## RHO3 (GTP-binding protein RHO3) in Saccharomyces cerevisiae [Q00245]

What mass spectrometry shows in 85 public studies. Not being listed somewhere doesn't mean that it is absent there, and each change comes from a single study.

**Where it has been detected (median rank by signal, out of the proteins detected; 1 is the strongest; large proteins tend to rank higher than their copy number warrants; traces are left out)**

* cultured cells [#920 of 3100 (75 studies, middle half 790 to 1100)]
* colonies [#990 of 2500 (1 study)]
* meiotic cells [#1100 of 2600 (1 study)]

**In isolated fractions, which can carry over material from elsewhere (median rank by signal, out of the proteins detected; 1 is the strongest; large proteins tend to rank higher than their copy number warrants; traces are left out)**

* cultured cells, mitochondria [#370 of 3000 (3 studies, 360 to 430)]
* cultured cells, nucleus [#390 of 3300 (1 study)]
* cultured cells, 6,000 g pellet [#480 of 4000 (1 study)]
* cultured cells, 12,000 g pellet [#480 of 3600 (1 study)]
* cultured cells, 3,000 g pellet [#550 of 3900 (1 study)]
* cultured cells, 1,000 g pellet [#550 of 3900 (1 study)]
* cultured cells, vacuolar membrane [#460 of 2600 (1 study)]
* cultured cells, insoluble fraction [#530 of 3000 (2 studies, 530 to 540)]
* cultured cells, vacuoles [#570 of 2000 (2 studies, 550 to 580)]

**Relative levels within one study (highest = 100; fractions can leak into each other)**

* fractions of cultured cells: ER membranes, Rtn1 immunoisolation 100, carbonate-washed membranes 82, crude membranes 49, whole 33
* fractions of cultured cells: 3,000 g pellet 100, 6,000 g pellet 90, 1,000 g pellet 88, 12,000 g pellet 70, down to 78,000 g pellet 1

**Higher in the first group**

* Saccharomyces cerevisiae chemostat cultures at dilution rate 0.2 per hour; nitrogen limitation (C/N 30) vs carbon limitation: 1.6x (n=2)
* Saccharomyces cerevisiae chemostat cultures at dilution rate 0.2 per hour; nitrogen limitation (C/N 50) vs carbon limitation: 2.2x (n=2)
* Saccharomyces cerevisiae chemostat cultures at dilution rate 0.2 per hour; nitrogen limitation (C/N 115) vs carbon limitation: 2.6x (n=2)

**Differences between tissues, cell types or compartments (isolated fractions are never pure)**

* Saccharomyces cerevisiae cells expressing Elo3 bait grown in SCD complete medium; Elo3-isolated ER membranes vs whole cell lysate: 4x higher (n=3)
* Saccharomyces cerevisiae cells expressing Rtn1 bait grown in SCD complete medium; Rtn1-isolated ER membranes vs whole cell lysate: 4.3x higher (n=3)

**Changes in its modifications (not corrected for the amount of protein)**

* S7 phosphorylation (Q00245): Saccharomyces cerevisiae cells grown in synthetic dextrose complete medium; rapamycin for 1 h vs untreated, in npr1 deletion cells: 1.9x lower (n=3)
* T218 phosphorylation (Q00245): Saccharomyces cerevisiae wild-type cells grown in synthetic dextrose complete medium; nitrogen starvation vs exponential growth, wild type: 1.8x lower (n=6)